# Membrane-associated guanylate kinase, WW and PDZ domain-containing protein 3 (Magi3), Rattus norvegicus

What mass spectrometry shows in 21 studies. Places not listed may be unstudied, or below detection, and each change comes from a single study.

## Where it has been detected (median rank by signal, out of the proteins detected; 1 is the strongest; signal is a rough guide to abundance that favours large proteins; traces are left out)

* frontal cortex | #2100 of 6700 (1 study)
* lateral septum | #1700 of 3800 (1 study)
* lung | #2300 of 5100 (3 studies, 1800 to 2500)
* cardiomyocytes | #2500 of 5500 (1 study)
* right atrium | #2600 of 5700 (1 study)
* left atrium | #2600 of 5600 (1 study)
* hippocampus | #3200 of 8500 (2 studies, 2800 to 3600)
* medial amygdala | #2400 of 4500 (1 study)
* heart | #3100 of 6500 (2 studies, 2500 to 3700)
* left ventricle | #2900 of 5400 (1 study)
* right ventricle | #3000 of 5300 (1 study)
* primitive heart tube | #3500 of 7100 (1 study)
* spinal cord | #3600 of 6600 (3 studies, 2100 to 4000)
* heart primordium | #3800 of 7200 (1 study)
* medial prefrontal cortex | #3000 of 4500 (1 study)
* INS-1E cells | #4600 of 10000 (1 study)
* submandibular gland | #3100 of 4700 (1 study)
* neurointermediate lobe of pituitary | #4700 of 7300 (2 studies, 4300 to 5200)

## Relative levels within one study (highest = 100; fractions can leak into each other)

* fractions of INS-1E cells: cytoplasm 100, whole 43, nucleus 27, membranes 18

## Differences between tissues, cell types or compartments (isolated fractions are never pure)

* Rattus norvegicus INS-1E cells | cytoplasm vs total lysate | 1.7x higher (n=3)
* Rattus norvegicus INS-1E cells | membrane fraction vs total lysate | 2.9x lower (n=3)
* Rattus norvegicus INS-1E cells | nucleus vs total lysate | 1.7x lower (n=3)
* Rattus norvegicus | lung vs kidney | 3.9x higher (n=4)